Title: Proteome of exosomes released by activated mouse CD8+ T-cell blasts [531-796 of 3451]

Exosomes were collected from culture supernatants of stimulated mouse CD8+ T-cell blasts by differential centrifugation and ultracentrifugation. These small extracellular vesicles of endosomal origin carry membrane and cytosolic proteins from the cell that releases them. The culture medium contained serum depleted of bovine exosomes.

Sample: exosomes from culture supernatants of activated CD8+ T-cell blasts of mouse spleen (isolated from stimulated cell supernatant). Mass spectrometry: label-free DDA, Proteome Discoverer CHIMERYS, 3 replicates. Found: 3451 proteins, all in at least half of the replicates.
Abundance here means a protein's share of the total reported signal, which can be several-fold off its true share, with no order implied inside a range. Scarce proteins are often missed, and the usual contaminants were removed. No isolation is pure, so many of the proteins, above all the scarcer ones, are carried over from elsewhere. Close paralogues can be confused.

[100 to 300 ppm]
Gene name	Accession	Name
Acaca	Q5SWU9	Acetyl-CoA carboxylase 1
Aco2	Q99KI0	Aconitate hydratase, mitochondrial
Acot7	Q91V12	Cytosolic acyl coenzyme A thioester hydrolase
Adh5	P28474	Alcohol dehydrogenase class-3
Adsl	P54822	Adenylosuccinate lyase
Ahcyl1	Q80SW1	S-adenosylhomocysteine hydrolase-like protein 1
Aldh9a1	Q9JLJ2	4-trimethylaminobutyraldehyde dehydrogenase
Anapc1	P53995	Anaphase-promoting complex subunit 1
Ano6	Q6P9J9	Anoctamin-6
Anp32a	O35381	Acidic leucine-rich nuclear phosphoprotein 32 family member A
Ap2b1	Q9DBG3	AP-2 complex subunit beta
Ap2m1	P84091	AP-2 complex subunit mu
Apobec3	Q99J72	DNA dC->dU-editing enzyme APOBEC-3
Aprt	P08030	Adenine phosphoribosyltransferase
Asl	Q91YI0	Argininosuccinate lyase
Atp5f1a	Q03265	ATP synthase F(1) complex subunit alpha, mitochondrial
Atp5f1b	P56480	ATP synthase F(1) complex catalytic subunit beta, mitochondrial
Atp6v1a	P50516	V-type proton ATPase catalytic subunit A
B4galnt1	Q09200	Beta-1,4 N-acetylgalactosaminyltransferase 1
Blmh	Q8R016	Bleomycin hydrolase
Brox	Q8K2Q7	BRO1 domain-containing protein BROX
Bst2	Q8R2Q8	Bone marrow stromal antigen 2
Bzw1	Q9CQC6	eIF5-mimic protein 2
Cacybp	Q9CXW3	Calcyclin-binding protein
Capg	P24452	Macrophage-capping protein
Caprin1	Q60865	Caprin-1
Cars1	Q9ER72	Cysteine--tRNA ligase, cytoplasmic
Casp3	P70677	Caspase-3
Ccr7	P47774	C-C chemokine receptor type 7
Cd84	Q18PI6	SLAM family member 5
Cd9	P40240	CD9 antigen
Cdc37	Q61081	Hsp90 co-chaperone Cdc37
Cdk1	P11440	Cyclin-dependent kinase 1
Cdk5rap3	Q99LM2	CDK5 regulatory subunit-associated protein 3
Chmp1b1	Q99LU0	Charged multivesicular body protein 1B1
Chmp2a	Q9DB34	Charged multivesicular body protein 2a
Chordc1	Q9D1P4	Cysteine and histidine-rich domain-containing protein 1
Copb1	Q9JIF7	Coatomer subunit beta
Coro1b	Q9WUM3	Coronin-1B
Coro7	Q9D2V7	Coronin-7
Cse1l	Q9ERK4	Exportin-2
Csk	P41241	Tyrosine-protein kinase CSK
Csnk1a1	Q8BK63	Casein kinase I isoform alpha
Csnk1g1	Q8BTH8	Casein kinase I isoform gamma-1
Cul3	Q9JLV5	Cullin-3
Ddb1	Q3U1J4	DNA damage-binding protein 1
Ddost	O54734	Dolichyl-diphosphooligosaccharide--protein glycosyltransferase 48 kDa subunit
Ddx1	Q91VR5	ATP-dependent RNA helicase DDX1
Ddx27	Q921N6	Probable ATP-dependent RNA helicase DDX27
Ddx39a	Q8VDW0	ATP-dependent RNA helicase DDX39A
Ddx46	Q569Z5	Probable ATP-dependent RNA helicase DDX46
Dhx15	O35286	ATP-dependent RNA helicase DHX15
Dkc1	Q9ESX5	H/ACA ribonucleoprotein complex subunit DKC1
Dlg1	Q811D0	Disks large homolog 1
Dnajc5	P60904	DnaJ homolog subfamily C member 5
Dnmt1	P13864	DNA (cytosine-5)-methyltransferase 1
Dock11	A2AF47	Dedicator of cytokinesis protein 11
Dpp3	Q99KK7	Dipeptidyl peptidase 3
Dstn	Q9R0P5	Destrin
Eif3d	O70194	Eukaryotic translation initiation factor 3 subunit D
Eif3e	P60229	Eukaryotic translation initiation factor 3 subunit E
Eif3f	Q9DCH4	Eukaryotic translation initiation factor 3 subunit F
Eif3h	Q91WK2	Eukaryotic translation initiation factor 3 subunit H
Eif3i	Q9QZD9	Eukaryotic translation initiation factor 3 subunit I
Elmo1	Q8BPU7	Engulfment and cell motility protein 1
Eml2	Q7TNG5	Echinoderm microtubule-associated protein-like 2
Epb41	P48193	Protein 4.1
Erbin	Q80TH2	Erbin
Esd	Q9R0P3	S-formylglutathione hydrolase
Esyt2	Q3TZZ7	Extended synaptotagmin-2
Exosc8	Q9D753	Exosome complex component RRP43
Faah	O08914	Fatty-acid amide hydrolase 1
Fabp5	Q05816	Fatty acid-binding protein 5
Fnbp1	Q80TY0	Formin-binding protein 1
G6pdx	Q00612	Glucose-6-phosphate 1-dehydrogenase X
Gbp2	Q9Z0E6	Guanylate-binding protein 2
Got2	P05202	Aspartate aminotransferase, mitochondrial
Grk6	O70293	G protein-coupled receptor kinase 6
Gstp1	P19157	Glutathione S-transferase P 1
Gvin1	Q80SU7	Interferon-induced very large GTPase 1
Hcls1	P49710	Hematopoietic lineage cell-specific protein
Hnrnpa1	P49312	Heterogeneous nuclear ribonucleoprotein A1
Hnrnpab	Q99020	Heterogeneous nuclear ribonucleoprotein A/B
Hnrnpd	Q60668	Heterogeneous nuclear ribonucleoprotein D0
Hnrnpf	Q9Z2X1	Heterogeneous nuclear ribonucleoprotein F
Hnrnph1	O35737	Heterogeneous nuclear ribonucleoprotein H
Hnrnpm	Q9D0E1	Heterogeneous nuclear ribonucleoprotein M
Hnrnpul2	Q00PI9	Heterogeneous nuclear ribonucleoprotein U-like protein 2
Hspd1	P63038	60 kDa heat shock protein, mitochondrial
Htra4	A2RT60	Serine protease HTRA4
Hycc1	Q6P9N1	Hyccin
Icam2	P35330	Intercellular adhesion molecule 2
Ide	Q9JHR7	Insulin-degrading enzyme
Idi1	P58044	Isopentenyl-diphosphate Delta-isomerase 1
Il2rb	P16297	Interleukin-2 receptor subunit beta
Ipo7	Q9EPL8	Importin-7
Irgm1	Q60766	Immunity-related GTPase family M protein 1
Ist1	Q9CX00	IST1 homolog
Isy1	Q69ZQ2	Pre-mRNA-splicing factor ISY1 homolog
Itgb3	O54890	Integrin beta-3
Itgb7	P26011	Integrin beta-7
Kars1	Q99MN1	Lysine--tRNA ligase
Kcnab2	P62482	Voltage-gated potassium channel subunit beta-2
Khdrbs1	Q60749	KH domain-containing, RNA-binding, signal transduction-associated protein 1
Lag3	Q61790	Lymphocyte activation gene 3 protein
Ldlr	P35951	Low-density lipoprotein receptor
Lilrb4a	Q64281	Leukocyte immunoglobulin-like receptor subfamily B member 4A
Lmnb1	P14733	Lamin-B1
Lrrc32	G3XA59	Transforming growth factor beta activator LRRC32
Lrrc8c	Q8R502	Volume-regulated anion channel subunit LRRC8C
Man2a1	P27046	Alpha-mannosidase 2
Map2k1	P31938	Dual specificity mitogen-activated protein kinase kinase 1
Map4k4	P97820	Mitogen-activated protein kinase kinase kinase kinase 4
Mapk1	P63085	Mitogen-activated protein kinase 1
Mapk14	P47811	Mitogen-activated protein kinase 14
Mapre1	Q61166	Microtubule-associated protein RP/EB family member 1
Mars1	Q68FL6	Methionine--tRNA ligase, cytoplasmic
Mat2a	Q3THS6	S-adenosylmethionine synthase isoform type-2
Mcm2	P97310	DNA replication licensing factor MCM2
Mcm4	P49717	DNA replication licensing factor MCM4
Mcm5	P49718	DNA replication licensing factor MCM5
Mcm7	Q61881	DNA replication licensing factor MCM7
Mettl16	Q9CQG2	RNA N(6)-adenosine-methyltransferase METTL16
Mif	P34884	Macrophage migration inhibitory factor
Mob1b	Q8BPB0	MOB kinase activator 1B
Morc3	F7BJB9	MORC family CW-type zinc finger protein 3
Mov10	P23249	Putative helicase MOV-10
Mrps25	Q9D125	Small ribosomal subunit protein mS25
Mvb12a	Q78HU3	Multivesicular body subunit 12A
Myo1f	P70248	Unconventional myosin-If
Naa15	Q80UM3	N-alpha-acetyltransferase 15, NatA auxiliary subunit
Naca	P70670	Nascent polypeptide-associated complex subunit alpha, muscle-specific form
Nampt	Q99KQ4	Nicotinamide phosphoribosyltransferase
Nap1l1	P28656	Nucleosome assembly protein 1-like 1
Nars1	Q8BP47	Asparagine--tRNA ligase, cytoplasmic
Ndufs3	Q9DCT2	NADH dehydrogenase [ubiquinone] iron-sulfur protein 3, mitochondrial
Neu3	Q9JMH7	Sialidase-3
Nop56	Q9D6Z1	Nucleolar protein 56
Notch2	O35516	Neurogenic locus notch homolog protein 2
Npm3	Q9CPP0	Nucleoplasmin-3
Nras	P08556	GTPase NRas
Nudt21	Q9CQF3	Cleavage and polyadenylation specificity factor subunit 5
Nup210	Q9QY81	Nuclear pore membrane glycoprotein 210
Ola1	Q9CZ30	Obg-like ATPase 1
Otub1	Q7TQI3	Ubiquitin thioesterase OTUB1
Pafah1b1	P63005	Platelet-activating factor acetylhydrolase IB subunit beta
Pals2	Q9JLB0	Protein PALS2
Pcbp1	P60335	Poly(rC)-binding protein 1
Pdia4	P08003	Protein disulfide-isomerase A4
Pdia6	Q922R8	Protein disulfide-isomerase A6
Pgm1	Q9D0F9	Phosphoglucomutase-1
Plp2	Q9R1Q7	Proteolipid protein 2
Pnp	P23492	Purine nucleoside phosphorylase
Ppib	P24369	Peptidyl-prolyl cis-trans isomerase B
Ppid	Q9CR16	Peptidyl-prolyl cis-trans isomerase D
Ppp1ca	P62137	Serine/threonine-protein phosphatase PP1-alpha catalytic subunit
Ppp1r16b	Q8VHQ3	Protein phosphatase 1 regulatory inhibitor subunit 16B
Ppp2cb	P62715	Serine/threonine-protein phosphatase 2A catalytic subunit beta isoform
Prdx6	O08709	Peroxiredoxin-6
Prpf4	Q9DAW6	U4/U6 small nuclear ribonucleoprotein Prp4
Prps1	Q9D7G0	Ribose-phosphate pyrophosphokinase 1
Prr11	Q8BHE0	Proline-rich protein 11
Prrc2a	Q7TSC1	Protein PRRC2A
Psma2	P49722	Proteasome subunit alpha type-2
Psma4	Q9R1P0	Proteasome subunit alpha type-4
Psma5	Q9Z2U1	Proteasome subunit alpha type-5
Psmb1	O09061	Proteasome subunit beta type-1
Psmb2	Q9R1P3	Proteasome subunit beta type-2
Psmb3	Q9R1P1	Proteasome subunit beta type-3
Psmb4	P99026	Proteasome subunit beta type-4
Psmb8	P28063	Proteasome subunit beta type-8
Psmc1	P62192	26S proteasome regulatory subunit 4
Psmc2	P46471	26S proteasome regulatory subunit 7
Psmc5	P62196	26S proteasome regulatory subunit 8
Psmc6	P62334	26S proteasome regulatory subunit 10B
Psmd7	P26516	26S proteasome non-ATPase regulatory subunit 7
Psmd8	Q9CX56	26S proteasome non-ATPase regulatory subunit 8
Psme2	P97372	Proteasome activator complex subunit 2
Ptges3	Q9R0Q7	Prostaglandin E synthase 3
Ptp4a2	O70274	Protein tyrosine phosphatase type IVA 2
Ptpn6	P29351	Tyrosine-protein phosphatase non-receptor type 6
Ptpra	P18052	Receptor-type tyrosine-protein phosphatase alpha
Pttg1ip	Q8R143	Pituitary tumor-transforming gene 1 protein-interacting protein
Rab21	P35282	Ras-related protein Rab-21
Racgap1	Q9WVM1	Rac GTPase-activating protein 1
Rangap1	P46061	Ran GTPase-activating protein 1
Rap2b	P61226	Ras-related protein Rap-2b
Rbbp7	Q60973	Histone-binding protein RBBP7
Rcc2	Q8BK67	Protein RCC2
Rftn1	Q6A0D4	Raftlin
Rnh1	Q91VI7	Ribonuclease inhibitor
Rpl19	P84099	Large ribosomal subunit protein eL19
Rpl22	P67984	Large ribosomal subunit protein eL22
Rpl23	P62830	Large ribosomal subunit protein uL14
Rpl28	P41105	Large ribosomal subunit protein eL28
Rpl30	P62889	Large ribosomal subunit protein eL30
Rpl34	Q9D1R9	Large ribosomal subunit protein eL34
Rpl35a	O55142	Large ribosomal subunit protein eL33
Rpn2	Q9DBG6	Dolichyl-diphosphooligosaccharide--protein glycosyltransferase subunit 2
Rps12	P63323	Small ribosomal subunit protein eS12
Rps25	P62852	Small ribosomal subunit protein eS25
Rps6ka3	P18654	Ribosomal protein S6 kinase alpha-3
Rtcb	Q99LF4	RNA-splicing ligase RtcB homolog
Samhd1	Q60710	Deoxynucleoside triphosphate triphosphohydrolase SAMHD1
Sbno1	Q689Z5	Protein strawberry notch homolog 1
Septin11	Q8C1B7	Septin-11
Set	Q9EQU5	Protein SET
Sf3b1	Q99NB9	Splicing factor 3B subunit 1
Sf3b3	Q921M3	Splicing factor 3B subunit 3
Sh3bp1	P55194	SH3 domain-binding protein 1
Shmt1	P50431	Serine hydroxymethyltransferase, cytosolic
Shmt2	Q9CZN7	Serine hydroxymethyltransferase, mitochondrial
Sit1	Q8C503	Signaling threshold-regulating transmembrane adapter 1
Slamf1	Q9QUM4	Signaling lymphocytic activation molecule
Slc1a4	O35874	Neutral amino acid transporter A
Slc38a2	Q8CFE6	Sodium-coupled neutral amino acid symporter 2
Slc39a10	Q6P5F6	Zinc transporter ZIP10
Slc39a14	Q75N73	Metal cation symporter ZIP14
Slc4a7	Q8BTY2	Sodium bicarbonate cotransporter 3
Smpdl3b	P58242	Acid sphingomyelinase-like phosphodiesterase 3b
Snd1	Q78PY7	Staphylococcal nuclease domain-containing protein 1
Sntb2	Q61235	Beta-2-syntrophin
Sod1	P08228	Superoxide dismutase [Cu-Zn]
Srsf5	O35326	Serine/arginine-rich splicing factor 5
Ssb	P32067	Lupus La protein homolog
St14	P56677	Suppressor of tumorigenicity 14 protein homolog
Stat1	P42225	Signal transducer and activator of transcription 1
Stk26	Q99JT2	Serine/threonine-protein kinase 26
Strap	Q9Z1Z2	Serine-threonine kinase receptor-associated protein
Stx4	P70452	Syntaxin-4
Sugt1	Q9CX34	Protein SGT1 homolog
Susd3	Q9D176	Sushi domain-containing protein 3
Taldo1	Q93092	Transaldolase
Taok3	Q8BYC6	Serine/threonine-protein kinase TAO3
Tapbp	Q9R233	Tapasin
Tbc1d10a	P58802	TBC1 domain family member 10A
Tbc1d10c	Q8C9V1	Carabin
Tbc1d17	Q8BYH7	TBC1 domain family member 17
Tgfb1	P04202	Transforming growth factor beta-1 proprotein
Tgtp2	Q3T9E4	T-cell-specific guanine nucleotide triphosphate-binding protein 2
Themis	Q8BGW0	Protein THEMIS
Tm9sf2	P58021	Transmembrane 9 superfamily member 2
Tmc8	Q7TN58	Transmembrane channel-like protein 8
Tmed10	Q9D1D4	Transmembrane emp24 domain-containing protein 10
Tmem30a	Q8VEK0	Cell cycle control protein 50A
Tmem43	Q9DBS1	Transmembrane protein 43
Tmod2	Q9JKK7	Tropomodulin-2
Tnpo1	Q8BFY9	Transportin-1
Top1	Q04750	DNA topoisomerase 1
Tpt1	P63028	Translationally-controlled tumor protein
Trim28	Q62318	Transcription intermediary factor 1-beta
Tspan14	Q8QZY6	Tetraspanin-14
Ttc7a	Q8BGB2	Tetratricopeptide repeat protein 7A
Tuba1a	P68369	Tubulin alpha-1A chain
Tubb4b	P68372	Tubulin beta-4B chain
Txnrd1	Q9JMH6	Thioredoxin reductase 1, cytoplasmic
Ube2l3	P68037	Ubiquitin-conjugating enzyme E2 L3
Ube2v2	Q9D2M8	Ubiquitin-conjugating enzyme E2 variant 2
Ubr4	A2AN08	E3 ubiquitin-protein ligase UBR4
Vasp	P70460	Vasodilator-stimulated phosphoprotein
Vps35	Q9EQH3	Vacuolar protein sorting-associated protein 35
Wars1	P32921	Tryptophan--tRNA ligase, cytoplasmic
Wasf2	Q8BH43	Actin-binding protein WASF2
Xpo5	Q924C1	Exportin-5
Yars1	Q91WQ3	Tyrosine--tRNA ligase, cytoplasmic
Zap70	P43404	Tyrosine-protein kinase ZAP-70